# TG 24:0_18:1_22:6

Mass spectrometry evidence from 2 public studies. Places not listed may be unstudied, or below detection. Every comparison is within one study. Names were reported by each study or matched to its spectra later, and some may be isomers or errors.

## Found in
- HCT116 spheroids (Homo sapiens); 1 study
- HT-29 spheroids (Homo sapiens); 1 study
- adipose tissue (Mus musculus); 1 study